Escherichia coli metI D-methionine transport system permease protein MetI

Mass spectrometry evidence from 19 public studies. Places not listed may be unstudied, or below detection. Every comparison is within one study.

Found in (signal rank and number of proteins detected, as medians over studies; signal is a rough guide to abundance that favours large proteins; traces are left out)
• cultured cells [no. 1000 of 2100 (12 studies, middle half 810 to 1300)]

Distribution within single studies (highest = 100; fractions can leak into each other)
• fractions of cultured cells: membrane vesicles, gradient fraction 4 100, membrane vesicles, gradient fraction 5 88, membrane vesicles, gradient fraction 3 88, membrane vesicles, gradient fraction 6 65, down to membrane vesicles 30

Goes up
• editing-deficient IleRS vs wild-type IleRS, both with clpB deletion and norvaline added — Escherichia coli K-12 cells — 1.7× (n=4)
• norvaline added vs no addition, editing-deficient IleRS with clpB deletion — Escherichia coli K-12 cells — 3.3× (n=4)
• norvaline added vs no addition, editing-deficient IleRS — Escherichia coli K-12 cells — 3× (n=4)
• miaA deletion vs wild type — extraintestinal pathogenic Escherichia coli strain UTI89 grown in LB to mid-log phase — 2.3× (n=3)
• hfq deletion vs wild type — Escherichia coli K-12 MG1655 cells grown in Gutnick minimal medium and nitrogen-starved for 24 h — 2.2× (n=3)
• K4M-derived strains (cnFDH) vs K4e parent (psFDH), during mevalonate production — formatotrophic engineered Escherichia coli strains carrying a mevalonate pathway plasmid, grown on formate and glucose — 2.7× (n=4)
• corramycin (0.125x MIC) vs DMSO — Escherichia coli ATCC 25922 cells grown in LB to early stationary phase — 1.6× (n=4)
• K4M* strain vs K4e parental strain, during mevalonate production — engineered formatotrophic Escherichia coli K4 strains carrying the mevalonate pathway plasmid — 2.1× (n=4)
• evolved K4Me1 vs K4e parental strain, during mevalonate production — engineered formatotrophic Escherichia coli K4 strains carrying the mevalonate pathway plasmid — 2.7× (n=4)
• evolved K4Me2 vs K4e parental strain, during mevalonate production — engineered formatotrophic Escherichia coli K4 strains carrying the mevalonate pathway plasmid — 3.3× (n=4)
• Resc4 expression vs natural metC expression — soluble fraction of E. coli delta metC cells grown in minimal medium to stationary phase — 2.2× (n=3)

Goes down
• 20S particles vs 30S particles, both in rneΔMTS strain — 20S particles from sucrose gradients of Escherichia coli K-12 cells vs 30S ribosomal particles from sucrose gradients of Escherichia coli K-12 cells — 2.9× (n=3)
• glucose plus casamino acids vs glucose only, wild type — Escherichia coli BW25113 cells grown in M9 minimal medium — 4× (n=3)
• glucose plus casamino acids vs glucose only, argR deletion — Escherichia coli BW25113 cells grown in M9 minimal medium — quantified only in argR glucose (n=3)
• strain LY177 vs strain BW25113, both in glucose — Escherichia coli cells grown in M9 minimal medium — 1.8× (n=3)